Title: XEG113 (Arabinosyltransferase XEG113) in Arabidopsis thaliana [Q8VXZ5]

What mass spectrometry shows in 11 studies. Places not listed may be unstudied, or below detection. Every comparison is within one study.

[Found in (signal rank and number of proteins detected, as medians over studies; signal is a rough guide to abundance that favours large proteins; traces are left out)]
root [no. 3000 of 6200 (4 studies, 2400 to 3900)]
seedling [no. 2900 of 5400 (2 studies, 2700 to 3000)]
whole plant [no. 6800 of 10000 (1 study)]

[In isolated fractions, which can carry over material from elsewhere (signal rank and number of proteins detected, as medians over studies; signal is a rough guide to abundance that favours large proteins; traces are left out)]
root, plasma membrane [no. 640 of 4800 (1 study)]
seed, polysomes [no. 890 of 5300 (1 study)]
seed, monosomes [no. 1000 of 6300 (1 study)]

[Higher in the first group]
leaves of 28-day-old Arabidopsis thaliana plants; pNHP2 line vs wild type: quantified only in pNHP2 (n=3)

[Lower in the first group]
seeds of Arabidopsis thaliana accession Cvi-0; imbibed (48 h) vs after-ripened seeds, monosomal fraction: 2.4-fold (n=3)
seeds of Arabidopsis thaliana accession Cvi-0 vs seeds of Arabidopsis thaliana accession Col-0; Cvi-0 vs Col-0, imbibed seeds, monosomal fraction: 2-fold (n=3)
seeds of Arabidopsis thaliana accession Cvi-0 vs seeds of Arabidopsis thaliana accession Col-0; Cvi-0 vs Col-0, imbibed seeds, polysomal fraction: 3-fold (n=3)
whole seedlings of Arabidopsis thaliana Col-0 grown 3 days in the dark; 24 h white light vs 0 h (etiolated): 3-fold (n=3)
whole seedlings of Arabidopsis thaliana Col-0 grown 3 days in the dark; 72 h white light vs 0 h (etiolated): 3.3-fold (n=3)
whole seedlings of Arabidopsis thaliana Col-0 grown 3 days in the dark; 96 h white light vs 0 h (etiolated): 5.1-fold (n=3)